# crt2 (short-chain-enoyl-CoA hydratase), Clostridioides difficile

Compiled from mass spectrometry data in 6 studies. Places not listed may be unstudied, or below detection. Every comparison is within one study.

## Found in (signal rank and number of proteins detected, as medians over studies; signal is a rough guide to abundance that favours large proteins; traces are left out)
cultured cells (Clostridioides difficile with Agathobacter rectalis) [rank 120 of 1700 (1 study)]
cultured cells [rank 280 of 1600 (3 studies, 80 to 320)]
spores [rank 600 of 1100 (1 study)]

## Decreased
Clostridioides difficile ATCC 9689 cells grown in RCM medium in a transwell bottom chamber | co-culture with Bifidobacterium longum (separated by transwell membrane, 10 h) vs monoculture | 2.3× (n=4)
spores of Clostridioides difficile 630 vs vegetative cells of Clostridioides difficile 630 grown in culture | spores vs vegetative cells | 4.5× (n=3)